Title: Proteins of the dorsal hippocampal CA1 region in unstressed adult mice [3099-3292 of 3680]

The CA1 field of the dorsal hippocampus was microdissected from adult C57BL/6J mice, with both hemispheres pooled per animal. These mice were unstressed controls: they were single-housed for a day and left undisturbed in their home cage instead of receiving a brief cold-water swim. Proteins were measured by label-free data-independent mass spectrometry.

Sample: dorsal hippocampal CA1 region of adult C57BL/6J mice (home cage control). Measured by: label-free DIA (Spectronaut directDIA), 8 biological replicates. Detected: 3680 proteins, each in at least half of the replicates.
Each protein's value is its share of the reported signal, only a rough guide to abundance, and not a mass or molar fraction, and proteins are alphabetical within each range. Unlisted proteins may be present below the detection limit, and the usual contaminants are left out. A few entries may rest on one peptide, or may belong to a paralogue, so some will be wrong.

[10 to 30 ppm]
Abhd3; Ache; Acsl5; Adgrb2; Adrm1; Agap1; Aida; Aifm3; Akap10; Akap12; Ap3m1; Arhgdib; Arpc1b.
As3mt; Aspscr1; Bltp3b; Brcc3; Cars2; Cavin1; Cbl; Ccdc93; Cetn2; Cfdp1; Chchd4; Chgb; Clcn3.
Clic1; Cnbp; Cnot1; Commd3; Coq7; Cpped1; Cpt2; Crocc; Cul4b; Dag1; Dcakd; Ddc; Ddhd1.
Dpm1; Dpp7; Dpp8; Eci2; Elfn1; Elp2; Elp4; Erlec1; Ero1a; Esyt1; Evl; Fbxl15; Fnta.
Frmd8; Fto; Fxr2; Fyttd1; G6pc3; Gatad2b; Gcat; Heatr5b; Hectd3; Jph1; Jup; Katnb1; Kif5a.
Kpna1; Lamc1; Lamtor2; Lipt2; Lmtk3; Luzp1; Metap1; Miga2; Mindy1; Mrpl1; Mrpl10; Mrpl40; Mrps27.
Mta2; Mtmr12; Mtmr7; Mturn; Mug1; Naa30; Naaa; Nap1l5; Ndufaf5; Nlgn1; Nrxn2; Nucb2; Osbpl9.
Oxsm; Pak5; Pam; Pars2; Pcnp; Pde4a; Pdlim5; Pex19; Pi4k2a; Pik3r1; Pomgnt2; Ppif; Ppil1.
Ppip5k1; Ppp1r12c; Prkag2; Prkra; Ptdss1; Ptp4a1; Ptprn2; Protein Njmu-R1 (Q9CYI0); Uncharacterized protein C2orf72 homolog (Q9CYS6); Qrsl1; Ranbp2; Rbfox1; Rbfox3.
Rgs12; Rhoc; Rilpl1; Rimoc1; Rprd1b; Rrbp1; Rtkn; Rundc3a; Sec23b; Serpina3k; Sf3b4; Shisa9; Slc39a7.
Slc4a3; Slc9a7; Slmap; Snrnp40; Sphk2; Sphkap; Spire1; Srrt; Stk32c; Surf1; Tango2; Tbc1d15; Tbc1d9b.
Tbcc; Tcerg1; Thoc6; Thrsp; Tiam1; Trpv2; Tsnax; Ttl; Tyro3; Ube3c; Ubxn4; Unc5a; Uprt.
Uqcc1; Usp11; Vamp4; Vps26c; Vps37b; Vps39.

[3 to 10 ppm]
Ankib1; Anxa4; Asphd1; Atg2b; Cc2d1a; Col4a1; Crot; Csnk1g3; Fam241b; Fntb; Gdpgp1; Magi1; Mios; Mms19; Mrpl37; Mrrf; Nup35; Osbp2; Pip5k1a; Rab3ip.
Ralbp1; Smarcc2; Spg7; Srp19; Tab1; Tbrg4; Tenm4; Tgfbrap1; Tial1; Traf3; Usp4; Yars2.